# ITP

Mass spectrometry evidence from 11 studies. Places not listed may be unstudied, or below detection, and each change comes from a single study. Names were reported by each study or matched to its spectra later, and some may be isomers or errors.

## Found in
liver (Mus musculus)	2 studies
lung (Mus musculus)	2 studies
liver (Danio rerio)	1 study
U2OS cells (Homo sapiens)	1 study
blood plasma (Homo sapiens)	1 study
red blood cells (Homo sapiens)	1 study
red blood cells (Homo sapiens with Plasmodium falciparum)	1 study
red blood cells (Mus musculus)	1 study
skeletal muscle (tibialis anterior) (Mus musculus)	1 study
skeletal muscle (upper arm) (Mus musculus)	1 study
brain (Mus musculus)	1 study
heart (Mus musculus)	1 study
kidney (Mus musculus)	1 study
quadriceps muscle (Mus musculus)	1 study
pancreas (Mus musculus)	1 study
spleen (Mus musculus)	1 study
thymus (Mus musculus)	1 study
tongue (Mus musculus)	1 study
bladder (Mus musculus)	1 study
blood plasma (Mus musculus)	1 study
lung tumor-derived cell lines (Mus musculus)	1 study

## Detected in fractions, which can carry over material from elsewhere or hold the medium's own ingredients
culture medium (Homo sapiens)	1 study

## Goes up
human A375 melanoma cells; ranolazine vs no ranolazine in vemurafenib-resistant cells: 2.2x (n=4)

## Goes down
human U2OS PRDX1 knockout cells; etoposide (3 h, no release) vs untreated in PRDX1 knockout: 1.7x (n=3)